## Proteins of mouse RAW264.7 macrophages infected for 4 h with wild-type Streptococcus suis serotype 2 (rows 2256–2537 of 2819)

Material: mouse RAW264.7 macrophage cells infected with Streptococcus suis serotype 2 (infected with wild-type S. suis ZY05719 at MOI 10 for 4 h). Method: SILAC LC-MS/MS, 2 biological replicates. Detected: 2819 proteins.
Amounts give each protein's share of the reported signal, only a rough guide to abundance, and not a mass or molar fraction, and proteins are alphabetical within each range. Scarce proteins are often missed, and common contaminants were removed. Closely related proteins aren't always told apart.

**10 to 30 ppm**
Gene name,Protein name
2310022A10Rik,Uncharacterized protein C19orf47 homolog
Abcd1,ATP-binding cassette sub-family D member 1
Abhd12,Lysophosphatidylserine lipase ABHD12
Abraxas2,BRISC complex subunit Abraxas 2
Acaca,Acetyl-CoA carboxylase 1
Actr10,Actin-related protein 10
Actr1b,Beta-centractin
Adar,Double-stranded RNA-specific adenosine deaminase
Agfg1,Arf-GAP domain and FG repeat-containing protein 1
Akap10,"A-kinase anchor protein 10, mitochondrial"
Akap8,A-kinase anchor protein 8
Akr7a2,Aflatoxin B1 aldehyde reductase member 2
Ap3d1,AP-3 complex subunit delta-1
Ap3m1,AP-3 complex subunit mu-1
Arid1a,AT-rich interactive domain-containing protein 1A
Arpc5l,Actin-related protein 2/3 complex subunit 5-like protein
Arrb2,Beta-arrestin-2
As3mt,Arsenite methyltransferase
Atf3,Cyclic AMP-dependent transcription factor ATF-3
B4galnt1,"Beta-1,4 N-acetylgalactosaminyltransferase 1"
Birc6,Dual E2 ubiquitin-conjugating enzyme/E3 ubiquitin-protein ligase BIRC6
Brox,BRO1 domain-containing protein BROX
Btaf1,TBP-associated factor 170
Casp8,Caspase-8
Cc2d1b,Coiled-coil and C2 domain-containing protein 1B
Ccnk,Cyclin-K
Cd72,B-cell differentiation antigen CD72
Cdk9,Cyclin-dependent kinase 9
Cfap20,Cilia- and flagella-associated protein 20
Chaf1b,Chromatin assembly factor 1 subunit B
Chchd2,Coiled-coil-helix-coiled-coil-helix domain-containing protein 2
Chd3,Chromodomain helicase DNA binding protein 3
Clasp2,CLIP-associating protein 2
Clcc1,Chloride channel CLIC-like protein 1
Clec4e,C-type lectin domain family 4 member E
Coasy,Bifunctional coenzyme A synthase
Commd6,COMM domain-containing protein 6
Commd8,COMM domain-containing protein 8
Cpsf2,Cleavage and polyadenylation specificity factor subunit 2
Cpt2,"Carnitine O-palmitoyltransferase 2, mitochondrial"
Creld2,Protein disulfide isomerase Creld2
Csrp1,Cysteine and glycine-rich protein 1
Cth,Cystathionine gamma-lyase
Cwc22,Pre-mRNA-splicing factor CWC22 homolog
Cyba,Cytochrome b-245 light chain
Cyth4,Cytohesin-4
Ddx23,Probable ATP-dependent RNA helicase DDX23
Ddx27,Probable ATP-dependent RNA helicase DDX27
Dhrs4,Dehydrogenase/reductase SDR family member 4
Dhx30,ATP-dependent RNA helicase DHX30
Dlgap5,Disks large-associated protein 5
Dnaja3,"DnaJ homolog subfamily A member 3, mitochondrial"
Dohh,Deoxyhypusine hydroxylase
Dpf2,Zinc finger protein ubi-d4
Dr1,Protein Dr1
Dvl2/Dvl3,Segment polarity protein dishevelled homolog DVL-2
Edc3,Enhancer of mRNA-decapping protein 3
Eef1akmt2,EEF1A lysine methyltransferase 2
Emc2,ER membrane protein complex subunit 2
Emc3,ER membrane protein complex subunit 3
Eml4,Echinoderm microtubule-associated protein-like 4
Eny2,Transcription and mRNA export factor ENY2
Evi2b,Protein EVI2B
Exosc10,Exosome complex component 10
Exosc4,Exosome complex component RRP41
Fam114a2,Protein FAM114A2
Fam98a,Protein FAM98A
Fdxr,"NADPH:adrenodoxin oxidoreductase, mitochondrial"
Fkbp5,Peptidyl-prolyl cis-trans isomerase FKBP5
Fxn,"Frataxin, mitochondrial"
Gapvd1,GTPase-activating protein and VPS9 domain-containing protein 1
Gbf1,Golgi-specific brefeldin A-resistance guanine nucleotide exchange factor 1
Gcat,"2-amino-3-ketobutyrate coenzyme A ligase, mitochondrial"
Gna13,Guanine nucleotide-binding protein subunit alpha-13
Gng2,Guanine nucleotide-binding protein G(I)/G(S)/G(O) subunit gamma-2
Gpd1l,Glycerol-3-phosphate dehydrogenase 1-like protein
Gss,Glutathione synthetase
Gstz1,Maleylacetoacetate isomerase
Guf1,"Translation factor Guf1, mitochondrial"
Hacd3,Very-long-chain (3R)-3-hydroxyacyl-CoA dehydratase 3
Heatr1,HEAT repeat-containing protein 1
Hexim1,Protein HEXIM1
Hgs,Hepatocyte growth factor-regulated tyrosine kinase substrate
Hirip3,HIRA-interacting protein 3
Hypk,Huntingtin-interacting protein K
Iah1,Isoamyl acetate-hydrolyzing esterase 1 homolog
Ifi208,Interferon-activable protein 208
Igf2bp2,Insulin-like growth factor 2 mRNA-binding protein 2
Kcnab2,Voltage-gated potassium channel subunit beta-2
Knstrn,Small kinetochore-associated protein
Lamtor2,Ragulator complex protein LAMTOR2
Larp4b,La-related protein 4B
Lima1,LIM domain and actin-binding protein 1
Lsm4,U6 snRNA-associated Sm-like protein LSm4
Lsp1,Lymphocyte-specific protein 1
Luc7l,Putative RNA-binding protein Luc7-like 1
Mafg,Transcription factor MafG
Malt1,Mucosa-associated lymphoid tissue lymphoma translocation protein 1 homolog
Mapk9/Mapk10,Mitogen-activated protein kinase 9
Mat2b,Methionine adenosyltransferase 2 subunit beta
Mcu,"Calcium uniporter protein, mitochondrial"
Mia2,Melanoma inhibitory activity protein 2
Mien1,Migration and invasion enhancer 1
Mif4gd,MIF4G domain-containing protein
Mrpl27,Large ribosomal subunit protein bL27m
Mrps31,Small ribosomal subunit protein mS31
Mrps35,Small ribosomal subunit protein mS35
Msh6,DNA mismatch repair protein Msh6
Myo18a,Unconventional myosin-XVIIIa
Nagpa,N-acetylglucosamine-1-phosphodiester alpha-N-acetylglucosaminidase
Ncdn,Neurochondrin
Ndufa2,NADH dehydrogenase [ubiquinone] 1 alpha subcomplex subunit 2
Ndufa7,NADH dehydrogenase [ubiquinone] 1 alpha subcomplex subunit 7
Ndufaf2,NADH dehydrogenase [ubiquinone] 1 alpha subcomplex assembly factor 2
Ndufaf3,NADH dehydrogenase [ubiquinone] 1 alpha subcomplex assembly factor 3
Ndufb6,NADH dehydrogenase [ubiquinone] 1 beta subcomplex subunit 6
Ndufs5,NADH dehydrogenase [ubiquinone] iron-sulfur protein 5
Necap1,Adaptin ear-binding coat-associated protein 1
Nfkb2,Nuclear factor NF-kappa-B p100 subunit
Nfs1,Cysteine desulfurase
Noc3l,Nucleolar complex protein 3 homolog
Nol6,Nucleolar protein 6
Nsa2,Ribosome biogenesis protein NSA2 homolog
Nup88,Nuclear pore complex protein Nup88
Nup98,Nuclear pore complex protein Nup98-Nup96
Opa1,"Dynamin-like GTPase OPA1, mitochondrial"
Ormdl2,ORM1-like protein 2
Osgep,tRNA N6-adenosine threonylcarbamoyltransferase
Papola,Poly(A) polymerase alpha
Parp14,Protein mono-ADP-ribosyltransferase PARP14
Parp9,Protein mono-ADP-ribosyltransferase PARP9
Pclaf,PCNA-associated factor
Pcm1,Pericentriolar material 1 protein
Pdcd10,Programmed cell death protein 10
Pelp1,"Proline-, glutamic acid- and leucine-rich protein 1"
Pik3r1,Phosphatidylinositol 3-kinase regulatory subunit alpha
Pip4k2a,Phosphatidylinositol 5-phosphate 4-kinase type-2 alpha
Pnn,Pinin
Pola1,DNA polymerase alpha catalytic subunit
Pold1,DNA polymerase delta catalytic subunit
Polk,Polk protein
Ppa2,"Inorganic pyrophosphatase 2, mitochondrial"
Ppfibp1,Liprin-beta-1
Ppfibp2,Liprin-beta-2
Ppil4,Peptidyl-prolyl cis-trans isomerase-like 4
Ppp1r10,Serine/threonine-protein phosphatase 1 regulatory subunit 10
Ppp4c,Serine/threonine-protein phosphatase 4 catalytic subunit
Ppp6r1,Serine/threonine-protein phosphatase 6 regulatory subunit 1
Prkdc,DNA-dependent protein kinase catalytic subunit
Prkra,Interferon-inducible double-stranded RNA-dependent protein kinase activator A
Prpf38b,Pre-mRNA-splicing factor 38B
Pstpip2,Proline-serine-threonine phosphatase-interacting protein 2
Ptrhd1,Putative peptidyl-tRNA hydrolase PTRHD1
Rab35,Ras-related protein Rab-35
Rab3gap2,Rab3 GTPase-activating protein non-catalytic subunit
Rabl3,Rab-like protein 3
Rb1cc1,RB1-inducible coiled-coil protein 1
Rbm26,RNA-binding protein 26
Rbm27,RNA-binding protein 27
Rexo4,RNA exonuclease 4
Rfc1,Replication factor C subunit 1
Riox1,Ribosomal oxygenase 1
Rnaseh2a,Ribonuclease H2 subunit A
Rock1,Rho-associated protein kinase 1
Rpp30,Ribonuclease P protein subunit p30
Rprd1b,Regulation of nuclear pre-mRNA domain-containing protein 1B
Sap30,Histone deacetylase complex subunit SAP30
Sco2,"Protein SCO2 homolog, mitochondrial"
Scyl1,N-terminal kinase-like protein
Sec24b,"SEC24 homolog B, COPII coat complex component"
Sec62,Translocation protein SEC62
Sh3bp1,SH3 domain-binding protein 1
Sil1,Nucleotide exchange factor SIL1
Smap1,Stromal membrane-associated protein 1
Smpd4,Sphingomyelin phosphodiesterase 4
Snrnp40,U5 small nuclear ribonucleoprotein 40 kDa protein
Sp100,Nuclear autoantigen Sp-100
Specc1,Cytospin-B
Spryd7,SPRY domain-containing protein 7
Srpk1,SRSF protein kinase 1
Ssr3,Translocon-associated protein subunit gamma
Stam,Signal transducing adapter molecule 1
Stard9,StAR-related lipid transfer protein 9
Stat6,Signal transducer and transcription activator 6
Stk24,Serine/threonine-protein kinase 24
Stt3b,Dolichyl-diphosphooligosaccharide--protein glycosyltransferase subunit STT3B
Stx2,Syntaxin-2
Stxbp3,Syntaxin-binding protein 3
Sugp1,SURP and G-patch domain-containing protein 1
Szrd1,SUZ RNA-binding domain-containing
Tbl1x,F-box-like/WD repeat-containing protein TBL1X
Tex10,Testis-expressed protein 10
Tfip11,Tuftelin-interacting protein 11
Thg1l,Probable tRNA(His) guanylyltransferase
Thoc5,THO complex subunit 5 homolog
Tm9sf2,Transmembrane 9 superfamily member 2
Tm9sf4,Transmembrane 9 superfamily member 4
Tmed3,Transmembrane emp24 domain-containing protein 3
Tmem11,"Transmembrane protein 11, mitochondrial"
Tmem59,Transmembrane protein 59
Tnfaip2,Tumor necrosis factor alpha-induced protein 2
Trex1,Three-prime repair exonuclease 1
Trpv2,Transient receptor potential cation channel subfamily V member 2
Upf3b,UPF3 regulator of nonsense transcripts homolog B (yeast)
Uprt,Uracil phosphoribosyltransferase homolog
Usp4,Ubiquitin carboxyl-terminal hydrolase 4
Usp47,Ubiquitin carboxyl-terminal hydrolase 47
Usp8,Ubiquitin carboxyl-terminal hydrolase 8
Utp6,U3 small nucleolar RNA-associated protein 6 homolog
Vma12,Vacuolar ATPase assembly protein VMA12
Vps50,Syndetin
Wiz,Protein Wiz
Ybx3,Y-box-binding protein 3
Zc3h11a,Zinc finger CCCH domain-containing protein 11A
Zfr,Zinc finger RNA-binding protein
Zw10,Centromere/kinetochore protein zw10 homolog

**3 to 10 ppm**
Gene,Name
Acot7,Cytosolic acyl coenzyme A thioester hydrolase
Adpgk,ADP-dependent glucokinase
Armc8,Armadillo repeat-containing protein 8
Capn1,Calpain-1 catalytic subunit
Ccdc12,Coiled-coil domain-containing protein 12
Ccdc73,Coiled-coil domain-containing protein 73
Cdca8,Borealin
Cmpk2,"UMP-CMP kinase 2, mitochondrial"
Cmtr1,Cap-specific mRNA (nucleoside-2'-O-)-methyltransferase 1
Cpsf4,Cleavage and polyadenylation specificity factor subunit 4
Csf1r,Macrophage colony-stimulating factor 1 receptor
Ctsc,Dipeptidyl peptidase 1
Ctu2,Cytoplasmic tRNA 2-thiolation protein 2
Ddi2,Protein DDI1 homolog 2
Ddx56,Probable ATP-dependent RNA helicase DDX56
Efl1,Elongation factor-like GTPase 1
Exoc3,Exocyst complex component 3
Fxr2,FMR1 autosomal homolog 2
Gatd1,Glutamine amidotransferase-like class 1 domain-containing protein 1
Hddc2,5'-deoxynucleotidase HDDC2
Hdgfl2,Hepatoma-derived growth factor-related protein 2
Inpp1,Inositol polyphosphate 1-phosphatase
Inppl1,"Phosphatidylinositol 3,4,5-trisphosphate 5-phosphatase 2"
Iscu,Iron-sulfur cluster assembly enzyme ISCU
Itch,E3 ubiquitin-protein ligase Itchy
Lpcat1,Lysophosphatidylcholine acyltransferase 1
Lrrfip2,Leucine-rich repeat flightless-interacting protein 2
Mars2,"Methionine--tRNA ligase, mitochondrial"
Me1,NADP-dependent malic enzyme
Mfap1a/Mfap1b,Microfibrillar-associated protein 1A
Mre11,Double-strand break repair protein MRE11
Myl1/Myl3,"Myosin light chain 1/3, skeletal muscle isoform"
Myo5a,Unconventional myosin-Va
Naa20,N-alpha-acetyltransferase 20
Ndufb7,NADH dehydrogenase [ubiquinone] 1 beta subcomplex subunit 7
Nhlrc2,NHL repeat-containing protein 2
Nop9,Nucleolar protein 9
Nup43,Nucleoporin Nup43
Ovca2,Esterase OVCA2
Pafah1b3,Platelet-activating factor acetylhydrolase IB subunit alpha1
Peak1,Inactive tyrosine-protein kinase PEAK1
Pkn1,Serine/threonine-protein kinase N1
Pola2,DNA polymerase alpha subunit B
Ppp4r2,Serine/threonine-protein phosphatase 4 regulatory subunit 2
Ppp4r3b,Serine/threonine-protein phosphatase 4 regulatory subunit 3B
Preb,Guanine nucleotide-exchange factor SEC12
Prim2,DNA primase large subunit
Psmb9,Proteasome subunit beta type-9
Rbm15,RNA-binding protein 15
Rbm7,RNA-binding protein 7
Rrp1b,Ribosomal RNA processing protein 1 homolog B
Sbno1,Protein strawberry notch homolog 1
Sh3pxd2b,SH3 and PX domain-containing protein 2B
Smad3/Smad2/Smad9,Mothers against decapentaplegic homolog 3
Sord,Sorbitol dehydrogenase
Srsf10,Serine/arginine-rich splicing factor 10
Ssrp1,FACT complex subunit SSRP1
Supt6h,Transcription elongation factor SPT6
Tapbp,Tapasin
Tmem38b,Trimeric intracellular cation channel type B
Tnfsf9,Tumor necrosis factor ligand superfamily member 9
Tor1a,Torsin-1A
Trappc3,Trafficking protein particle complex subunit 3
Trip13,Pachytene checkpoint protein 2 homolog
Washc4,WASH complex subunit 4
Wdr26,WD repeat-containing protein 26